**Whole-cell proteome of a Mycolicibacterium smegmatis pstP conditional knockdown strain [1-353 of 2824]**

PstP is the membrane serine/threonine protein phosphatase of mycobacteria. It counters the many serine/threonine kinases, including PknA and PknB, that regulate cell wall synthesis and division. In this conditional mutant the pstP operon, which also carries the co-transcribed cell wall genes rodA and pbpA, depends on an inducer for full expression and is knocked down when the inducer is withheld. Cells grown for six hours with or without inducer are pooled here to describe the general protein content of the culture.

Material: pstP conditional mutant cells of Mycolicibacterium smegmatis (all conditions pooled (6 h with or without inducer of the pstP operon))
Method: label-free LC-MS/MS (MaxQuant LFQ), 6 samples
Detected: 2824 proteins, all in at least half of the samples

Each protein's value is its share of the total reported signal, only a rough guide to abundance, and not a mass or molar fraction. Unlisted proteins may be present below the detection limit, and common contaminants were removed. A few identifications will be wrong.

groEL2 Chaperonin GroEL 2  15000 ppm
rpoB DNA-directed RNA polymerase subunit beta  14000 ppm
glpK Glycerol kinase  14000 ppm
tuf Elongation factor Tu  13000 ppm
rpoC DNA-directed RNA polymerase subunit beta'  12000 ppm
rpsA Small ribosomal subunit protein bS1  11000 ppm
icd2 Isocitrate dehydrogenase (NADP) Icd2  11000 ppm
MSMEG_4757 Fatty acid synthase  9000 ppm
MSMEG_6242 Alcohol dehydrogenase, iron-containing  8700 ppm
rpsB Small ribosomal subunit protein uS2  8600 ppm
accA3 Acetyl-/propionyl-coenzyme A carboxylase alpha chain  8300 ppm
tig Trigger factor  8000 ppm
MSMEG_0643 ABC transporter solute-binding protein  7900 ppm
dnaK Chaperone protein DnaK  7900 ppm
MSMEG_2940 Probable transcriptional regulatory protein MSMEG_2940/MSMEI_2866  7600 ppm
sodA Superoxide dismutase [Mn]  7100 ppm
gyrA DNA gyrase subunit A  7100 ppm
rpoA DNA-directed RNA polymerase subunit alpha  7000 ppm
groEL1 Chaperonin GroEL 1  7000 ppm
acnA Aconitate hydratase A  6900 ppm
MSMEG_1543 Eptc-inducible aldehyde dehydrogenase  6900 ppm
mmsA Methylmalonate-semialdehyde dehydrogenase  6800 ppm
MSMEG_2079 Alcohol dehydrogenase  6700 ppm
pepA Probable cytosol aminopeptidase  6600 ppm
glnA Glutamine synthetase  6500 ppm
tsf Elongation factor Ts  6300 ppm
gapA Glyceraldehyde-3-phosphate dehydrogenase  6300 ppm
pnp Polyribonucleotide nucleotidyltransferase  5900 ppm
rplB Large ribosomal subunit protein uL2  5700 ppm
MSMEG_6398 Antigen 85-A  5600 ppm
tkt Transketolase  5600 ppm
MSMEG_3507 Fructose-bisphosphate aldolase  5600 ppm
atpA ATP synthase subunit alpha  5600 ppm
metK S-adenosylmethionine synthase  5300 ppm
eno Enolase  5300 ppm
sucC Succinate--CoA ligase [ADP-forming] subunit beta  5300 ppm
etfB Electron transfer flavoprotein beta subunit  5300 ppm
pyk Pyruvate kinase  5200 ppm
atpD ATP synthase subunit beta  5000 ppm
MSMEG_4700 ABC-transporter protein, ATP binding component  4800 ppm
fadA3 Acetyl-CoA acetyltransferase  4600 ppm
rplA Large ribosomal subunit protein uL1  4600 ppm
MSMEG_4210 Secreted protein  4500 ppm
umaA Methoxy mycolic acid synthase 1  4300 ppm
MSMEG_6189 Crp/Fnr familytranscriptional regulator  4300 ppm
sucD Succinate--CoA ligase  4200 ppm
ahcY Adenosylhomocysteinase  4000 ppm
glcB Malate synthase G  4000 ppm
katG1 Catalase-peroxidase 1  4000 ppm
kgd Multifunctional 2-oxoglutarate metabolism enzyme  3900 ppm
rpsE Small ribosomal subunit protein uS5  3900 ppm
MSMEG_6761 Glycerol-3-phosphate dehydrogenase  3900 ppm
gltA Citrate synthase  3800 ppm
MSMEG_5770 Uncharacterized protein  3800 ppm
rpsD Small ribosomal subunit protein uS4  3600 ppm
etfA Electron transfer flavoprotein, alpha subunit  3600 ppm
tpx Probable thiol peroxidase  3600 ppm
aceE Pyruvate dehydrogenase E1 component  3500 ppm
MSMEG_6392 Polyketide synthase  3500 ppm
lpdA Dihydrolipoyl dehydrogenase  3500 ppm
MSMEG_1634 FHA domain containing protein  3500 ppm
rplE Large ribosomal subunit protein uL5  3400 ppm
rpsI Small ribosomal subunit protein uS9  3400 ppm
MSMEG_0035 FHA domain protein  3400 ppm
sucB Dihydrolipoamide acetyltransferase component of pyruvate dehydrogenase complex  3300 ppm
inhA Enoyl-[acyl-carrier-protein] reductase [NADH]  3300 ppm
pgk Phosphoglycerate kinase  3200 ppm
rplC Large ribosomal subunit protein uL3  3200 ppm
rplM Large ribosomal subunit protein uL13  3200 ppm
asd Aspartate-semialdehyde dehydrogenase  3200 ppm
ppiA Peptidyl-prolyl cis-trans isomerase  3200 ppm
clpC1 ATP-dependent Clp protease ATP-binding subunit ClpC1  3200 ppm
MSMEG_3811 Universal stress protein family protein, putative  3100 ppm
greA Transcription elongation factor GreA  3100 ppm
MSMEG_5789 Putative thiosulfate sulfurtransferase  3100 ppm
MSMEG_1392 Alcohol dehydrogenase, class IV  3000 ppm
grpE Protein GrpE  3000 ppm
rpsC Small ribosomal subunit protein uS3  2900 ppm
rplD Large ribosomal subunit protein uL4  2800 ppm
secA1 Protein translocase subunit SecA 1  2700 ppm
MSMEG_1028 Geranylgeranyl reductase  2700 ppm
fumC Fumarate hydratase class II  2700 ppm
ileS Isoleucine--tRNA ligase  2700 ppm
fadD32 Long-chain-fatty-acid--AMP ligase FadD32  2700 ppm
moxR ATPase, MoxR family protein  2600 ppm
rplF Large ribosomal subunit protein uL6  2600 ppm
ino1 Inositol-3-phosphate synthase  2600 ppm
rpsG Small ribosomal subunit protein uS7  2600 ppm
MSMEG_2450 Adenosylmethionine--8-amino-7-oxononanoate transaminase  2500 ppm
fgd F420-dependent glucose-6-phosphate dehydrogenase  2500 ppm
rplJ Large ribosomal subunit protein uL10  2500 ppm
pckG Phosphoenolpyruvate carboxykinase [GTP]  2400 ppm
infB Translation initiation factor IF-2  2300 ppm
serA D-3-phosphoglycerate dehydrogenase  2300 ppm
MSMEG_4533 Sulfate-binding lipoprotein SubI  2300 ppm
sdhA Succinate dehydrogenase flavoprotein subunit  2200 ppm
ask Aspartokinase  2200 ppm
topA DNA topoisomerase 1  2200 ppm
fabG4 3-oxoacyl-acyl-carrier protein reductase FabG4  2200 ppm
katG2 Catalase-peroxidase 2  2200 ppm
kasA 3-oxoacyl-(Acyl-carrier-protein) synthase 1 KasA  2200 ppm
MSMEG_1977 Alcohol dehydrogenase  2100 ppm
MSMEG_6746 Oxidoreductase, aldo/keto reductase family  2100 ppm
MSMEG_4920 Probable acetyl-CoA acetyltransferase  2100 ppm
tal Transaldolase  2100 ppm
echA9 Enoyl-CoA hydratase  2000 ppm
MSMEG_1662 Taurine-pyruvate aminotransferase  2000 ppm
rpsH Small ribosomal subunit protein uS8  2000 ppm
rpmC Large ribosomal subunit protein uL29  2000 ppm
rpsJ Small ribosomal subunit protein uS10  2000 ppm
rplL 50S ribosomal protein L7/L12  2000 ppm
glyA Serine hydroxymethyltransferase  2000 ppm
MSMEG_3235 ABC-type amino acid transport system, secreted component  2000 ppm
MSMEG_4891 Alkyl hydroperoxide reductase C  2000 ppm
sseA Sulfurtransferase  2000 ppm
MSMEG_0550 Aliphatic sulfonates family ABC transporter, periplasmic ligand-binding protein  2000 ppm
gpmA 2,3-bisphosphoglycerate-dependent phosphoglycerate mutase  2000 ppm
rho Transcription termination factor Rho  1900 ppm
rplT Large ribosomal subunit protein bL20  1900 ppm
accD5 Propionyl-CoA carboxylase beta chain  1900 ppm
nusG Transcription termination/antitermination protein NusG  1900 ppm
pgi Glucose-6-phosphate isomerase  1900 ppm
MSMEG_3247 Branched-chain amino acid ABC transporter substrate-binding protein  1800 ppm
dps DNA protection during starvation protein  1800 ppm
MSMEG_0234 Metallopeptidase  1700 ppm
rpsF Small ribosomal subunit protein bS6  1700 ppm
ilvC Ketol-acid reductoisomerase (NADP(+))  1700 ppm
purH Bifunctional purine biosynthesis protein PurH  1700 ppm
rpmA Large ribosomal subunit protein bL27  1700 ppm
MSMEG_6452 [NADP+] succinate-semialdehyde dehydrogenase  1700 ppm
MSMEG_2727 Glutamate binding periplasmic protein  1700 ppm
accD4 Propionyl-CoA carboxylase beta chain  1600 ppm
wag31 Cell wall synthesis protein Wag31  1600 ppm
rplW Large ribosomal subunit protein uL23  1600 ppm
ndk Nucleoside diphosphate kinase  1600 ppm
acsA Acetyl-coenzyme A synthetase  1600 ppm
thrC Threonine synthase  1600 ppm
glyS Glycine--tRNA ligase  1600 ppm
MSMEG_0702 Luciferase-like monooxygenase superfamily  1600 ppm
mabA 3-oxoacyl-[acyl-carrier-protein] reductase MabA  1600 ppm
guaB Inosine-5-monophosphate dehydrogenase  1600 ppm
MSMEG_6431 Nucleoid-associated protein EspR  1600 ppm
MSMEG_1635 Nitroreductase  1600 ppm
pepN Aminopeptidase G Metallo peptidase MEROPS family M01  1500 ppm
MSMEG_3618 Alanine and proline-rich secreted protein apa  1500 ppm
fadA2 3-ketoacyl-CoA thiolase  1500 ppm
gnd 6-phosphogluconate dehydrogenase, decarboxylating  1500 ppm
MSMEG_5538 Succinate semialdehyde dehydrogenase  1500 ppm
MSMEG_4646 Pyruvate flavodoxin/ferredoxin oxidoreductase-like protein  1500 ppm
carB Carbamoyl-phosphate synthase large chain  1500 ppm
typA GTP-binding protein TypA/BipA  1500 ppm
prcB Proteasome subunit beta  1500 ppm
MSMEG_2026 Short chain dehydrogenase  1500 ppm
MSMEG_5790 Uncharacterized protein MSMEG_5790/MSMEI_5637  1400 ppm
MSMEG_2695 35 kDa protein  1400 ppm
acpM Meromycolate extension acyl carrier protein  1400 ppm
dapD 2,3,4,5-tetrahydropyridine-2,6-dicarboxylate N-succinyltransferase  1400 ppm
prs Ribose-phosphate pyrophosphokinase  1400 ppm
MSMEG_5715 Luciferase-like protein  1400 ppm
MSMEG_3620 Putative luciferase-like oxidoreductase  1400 ppm
rplV Large ribosomal subunit protein uL22  1400 ppm
glpX Fructose-1,6-bisphosphatase  1400 ppm
atpFH ATP synthase subunit b-delta  1300 ppm
MSMEG_0695 Isoniazid inductible protein IniA  1300 ppm
rpsS Small ribosomal subunit protein uS19  1300 ppm
leuB 3-isopropylmalate dehydrogenase  1300 ppm
ilvD Dihydroxy-acid dehydratase  1300 ppm
MSMEG_6282 KanY protein  1300 ppm
fadB Enoyl-CoA hydratase/3-hydroxyacyl-CoA dehydrogenase  1300 ppm
pheT Phenylalanine--tRNA ligase beta subunit  1300 ppm
kasB 3-oxoacyl-(Acyl-carrier-protein) synthase 1 KasA  1300 ppm
MSMEG_2408 Aldo-keto reductase MSMEG_2408/MSMEI_2347  1300 ppm
fadB2 3-hydroxybutyryl-CoA dehydrogenase  1300 ppm
MSMEG_1681 Endoribonuclease L-PSP superfamily protein  1300 ppm
MSMEG_3255 DoxX subfamily protein, putative  1200 ppm
adhE2 NAD/mycothiol-dependent formaldehyde dehydrogenase  1200 ppm
rpsP Small ribosomal subunit protein bS16  1200 ppm
MSMEG_6804 Periplasmic binding protein/LacI transcriptional regulator  1200 ppm
metC O-acetylhomoserine sulfhydrylase  1200 ppm
MSMEG_4915 Alpha-glucan phosphorylase family protein  1200 ppm
rpsM Small ribosomal subunit protein uS13  1200 ppm
pruA 1-pyrroline-5-carboxylate dehydrogenase  1200 ppm
tpiA Triosephosphate isomerase  1200 ppm
mpa Proteasome-associated ATPase  1200 ppm
mps2 Linear gramicidin synthetase subunit D  1200 ppm
adk Adenylate kinase  1200 ppm
MSMEG_0067 CobQ/CobB/MinD/ParA nucleotide binding domain-containing protein  1200 ppm
rpsK Small ribosomal subunit protein uS11  1200 ppm
lysS Lysine--tRNA ligase  1100 ppm
rplN Large ribosomal subunit protein uL14  1100 ppm
dnaN Beta sliding clamp  1100 ppm
ilvE Branched-chain-amino-acid aminotransferase  1100 ppm
ctaC Cytochrome c oxidase subunit 2  1100 ppm
alaS Alanine--tRNA ligase  1100 ppm
MSMEG_1684 Primosomal protein  1100 ppm
pyrG CTP synthase  1100 ppm
sufC FeS assembly ATPase SufC  1100 ppm
rplU Large ribosomal subunit protein bL21  1100 ppm
MSMEG_1416 FAD-dependent pyridine nucleotide-disulfide oxidoreductase  1100 ppm
MSMEG_1603 Uncharacterized oxidoreductase MSMEG_1603/MSMEI_1564  1100 ppm
glf UDP-galactopyranose mutase  1100 ppm
mutB Methylmalonyl-CoA mutase large subunit  1000 ppm
clpB Chaperone protein ClpB  1000 ppm
bfr Bacterioferritin  1000 ppm
polA DNA polymerase I  1000 ppm
MSMEG_2731 Uncharacterized protein MSMEG_2731/MSMEI_2664  1000 ppm
MSMEG_4957 Homoserine dehydrogenase  1000 ppm
MSMEG_3106 Quinone oxidoreductase  1000 ppm
gltX Glutamate--tRNA ligase  990 ppm
proS Proline--tRNA ligase  990 ppm
accD6 Acetyl/propionyl-CoA carboxylase (Beta subunit) AccD6  990 ppm
thrS Threonine--tRNA ligase  980 ppm
adhC2/adhc1 NADP-dependent alcohol dehydrogenase C 2  980 ppm
sufD FeS assembly protein SufD  970 ppm
MSMEG_6941 R3H domain-containing protein  970 ppm
MSMEG_4207 Universal stress protein MSMEG_4207  970 ppm
sodB Superoxide dismutase  970 ppm
rplQ Large ribosomal subunit protein bL17  970 ppm
mqo Probable malate:quinone oxidoreductase  970 ppm
gatA Glutamyl-tRNA(Gln) amidotransferase subunit A  970 ppm
gatB Aspartyl/glutamyl-tRNA(Asn/Gln) amidotransferase subunit B  960 ppm
MSMEG_3962 L-lactate 2-monooxygenase  950 ppm
mftD Pre-mycofactocin synthase  940 ppm
MSMEG_6518 Uncharacterized protein MSMEG_6518/MSMEI_6344  940 ppm
nrdE2/nrdE1 Ribonucleoside-diphosphate reductase subunit alpha 2  930 ppm
MSMEG_4262 Ubiquinol-cytochrome c reductase iron-sulfur subunit  930 ppm
MSMEG_1951 Conserved domain protein  930 ppm
cbs Cystathionine beta-synthase  920 ppm
MSMEG_1046 ABC transporter ATP-binding protein  920 ppm
leuS Leucine--tRNA ligase  920 ppm
metB Cystathionine gamma-synthase  910 ppm
folD Bifunctional protein FolD  900 ppm
MSMEG_4367 Formamidase  890 ppm
secA2 Protein translocase subunit SecA 2  890 ppm
ilvB Acetolactate synthase  890 ppm
mutA Methylmalonyl-CoA mutase, beta subunit  890 ppm
MSMEG_2839 Transcriptional accessory protein  890 ppm
MSMEG_4692 Uncharacterized protein MSMEG_4692/MSMEI_4575  880 ppm
argG Argininosuccinate synthase  880 ppm
hisS Histidine--tRNA ligase  870 ppm
trpD Anthranilate phosphoribosyltransferase  870 ppm
sufB FeS assembly protein SufB  870 ppm
gyrB DNA gyrase subunit B  870 ppm
MSMEG_3058 Lipoprotein  860 ppm
MSMEG_4199 Phospholipid-binding protein, PBP family  850 ppm
rplP Large ribosomal subunit protein uL16  850 ppm
MSMEG_5721 Acetyl-CoA acetyltransferase  850 ppm
cspA Probable cold shock protein A  850 ppm
gcvT Aminomethyltransferase  840 ppm
MSMEG_5707 Cupin domain protein  840 ppm
MSMEG_5199 Acetyl-CoA acetyltransferase  840 ppm
purL Phosphoribosylformylglycinamidine synthase subunit PurL  840 ppm
guaB1 GMP reductase  830 ppm
MSMEG_0683 SnoaL-like domain-containing protein  830 ppm
MSMEG_4527 Ferredoxin sulfite reductase  830 ppm
MSMEG_1979 Antibiotic biosynthesis monooxygenase  820 ppm
MSMEG_4985 Carbonic anhydrase  820 ppm
prfB Peptide chain release factor 2  820 ppm
MSMEG_4321 DUF3052 domain-containing protein  820 ppm
pdxS Pyridoxal 5'-phosphate synthase subunit PdxS  820 ppm
fbpB Diacylglycerol acyltransferase/mycolyltransferase Ag85B  820 ppm
MSMEG_1165 Nucleotide-binding protein MSMEG_1165  810 ppm
MSMEG_1513 Luciferase-like domain-containing protein  810 ppm
MSMEG_1934 ATP-binding protein  810 ppm
hemL Glutamate-1-semialdehyde 2,1-aminomutase  810 ppm
MSMEG_4474 Acyl-CoA oxidase  800 ppm
rpsO Small ribosomal subunit protein uS15  790 ppm
MSMEG_2081 Putative acyl-CoA dehydrogenase  790 ppm
proC Pyrroline-5-carboxylate reductase  790 ppm
ndh Membrane NADH dehydrogenase NdhA  780 ppm
rpsQ Small ribosomal subunit protein uS17  780 ppm
MSMEG_1517 SPFH domain / Band 7 family protein  780 ppm
MSMEG_5612 Amino-acid acetyltransferase  780 ppm
ffh Signal recognition particle protein  780 ppm
dhaK Dihydroxyacetone kinase, DhaK subunit  780 ppm
valS Valine--tRNA ligase  780 ppm
pks Polyketide synthase  770 ppm
MSMEG_4722 Short-chain dehydrogenase  770 ppm
clpP ATP-dependent Clp protease proteolytic subunit  770 ppm
rplK Large ribosomal subunit protein uL11  770 ppm
sugC ABC transporter, ATP-binding protein SugC  770 ppm
MSMEG_6142 UDP-glucose 4-epimerase  770 ppm
garA Glycogen accumulation regulator GarA  770 ppm
MSMEG_0216 3-hydroxyacyl-CoA dehydrogenase  760 ppm
gcvH Glycine cleavage system H protein  760 ppm
gcvP Glycine dehydrogenase (decarboxylating)  760 ppm
MSMEG_4261 Ubiquinol-cytochrome c reductase cytochrome c subunit  760 ppm
des Acyl-acyl-carrier protein desaturase DesA1  750 ppm
MSMEG_0464 Hydroxymethylpyrimidine/phosphomethylpyrimidine kinase  750 ppm
MSMEG_2092 D-aminopeptidase  750 ppm
MSMEG_6616 Alcohol dehydrogenase GroES-like protein  750 ppm
nrdF2 Ribonucleoside-diphosphate reductase subunit beta  740 ppm
MSMEG_5435 Putative ligase MSMEG_5435/MSMEI_5285  740 ppm
MSMEG_0422 PEP phosphonomutase  740 ppm
MSMEG_5183 3-Hydroxyacyl-CoA dehydrogenase  740 ppm
aspS Aspartate--tRNA(Asp/Asn) ligase  730 ppm
MSMEG_1574 Glutamate decarboxylase  730 ppm
thpA D-threitol-binding protein  720 ppm
trpC Indole-3-glycerol phosphate synthase  720 ppm
trxB Thioredoxin reductase  720 ppm
ribAB Riboflavin biosynthesis protein RibBA  720 ppm
guaA GMP synthase [glutamine-hydrolyzing]  720 ppm
MSMEG_5871 HIT family protein  720 ppm
MSMEG_1547 Glycerol dehydratase large subunit  710 ppm
MSMEG_1665 Aldehyde dehydrogenase (NAD) family protein  710 ppm
atpG ATP synthase gamma chain  710 ppm
sdhB Succinate dehydrogenase iron-sulfur protein subunit SdhB  710 ppm
rpsT Small ribosomal subunit protein bS20  700 ppm
MSMEG_1957 Hydrolase  700 ppm
serC Phosphoserine aminotransferase  700 ppm
rplX Large ribosomal subunit protein uL24  700 ppm
MSMEG_1516 Thioredoxin reductase  700 ppm
MSMEG_4753 Antioxidant, AhpC/TSA family protein  690 ppm
MSMEG_4742 Clavaldehyde dehydrogenase  680 ppm
prcA Proteasome subunit alpha  680 ppm
ftsZ Cell division protein FtsZ  670 ppm
trpB Tryptophan synthase beta chain  670 ppm
nusA Transcription termination/antitermination protein NusA  670 ppm
MSMEG_1959 UPF0182 protein MSMEG_1959/MSMEI_1915  670 ppm
argS Arginine--tRNA ligase  660 ppm
leuC 3-isopropylmalate dehydratase large subunit  660 ppm
aroC Chorismate synthase  660 ppm
MSMEG_2410 Putative conserved membrane protein  660 ppm
MSMEG_5512 Magnesium chelatase  660 ppm
frr Ribosome-recycling factor  660 ppm
MSMEG_3619 Short chain dehydrogenase  660 ppm
MSMEG_5412 Immunogenic protein MPT63  660 ppm
aroG Phospho-2-dehydro-3-deoxyheptonate aldolase AroG  660 ppm
lprG Lipoarabinomannan carrier protein LprG  650 ppm
glfT2 Galactofuranosyltransferase GlfT2  640 ppm
MSMEG_5717 Pyridoxamine 5-phosphate oxidase family protein  640 ppm
glgX Glycogen debranching enzyme GlgX  640 ppm
purD Phosphoribosylamine--glycine ligase  640 ppm
MSMEG_2122 Dihydroxyacetone kinase, L subunit  640 ppm
MSMEG_0741 Luciferase-like domain-containing protein  640 ppm
rplI Large ribosomal subunit protein bL9  640 ppm
eis Enhanced intracellular survival protein  630 ppm
echA6 Enoyl-CoA hydratase  630 ppm
zwf Glucose-6-phosphate 1-dehydrogenase  630 ppm
MSMEG_6772 Homoserine O-acetyltransferase  630 ppm
MSMEG_0906 DNA-binding protein  620 ppm
MSMEG_6286 Putative aminotransferase MSMEG_6286/MSMEI_6121  620 ppm
efp Elongation factor P  620 ppm
accA2 Acetyl-/propionyl-coenzyme A carboxylase alpha chain  610 ppm
fadE23 Acyl-CoA dehydrogenase  610 ppm
trx Thioredoxin  610 ppm
MSMEG_0233 Lipoprotein Lpps  610 ppm
purC Phosphoribosylaminoimidazole-succinocarboxamide synthase  600 ppm
MSMEG_1930 DEAD/DEAH box helicase  600 ppm
MSMEG_5784 Transcriptional regulatory protein  600 ppm
ksgA Ribosomal RNA small subunit methyltransferase A  600 ppm
gabD2 Aldehyde dehydrogenase  590 ppm
thiC Phosphomethylpyrimidine synthase  590 ppm

The most abundant proteins are core housekeeping machinery: the chaperonins GroEL1 and GroEL2, DnaK and trigger factor, elongation factors Tu and Ts, RNA polymerase subunits and ribosomal proteins. Enzymes of glycolysis, the TCA cycle and glyoxylate shunt rank highly, alongside mycobacterial cell-envelope enzymes such as fatty acid synthase, acyl-CoA carboxylase AccA3, mycolic acid methyltransferase UmaA and the mycolyltransferase antigen 85-A. The high rank of glycerol kinase probably reflects growth on glycerol.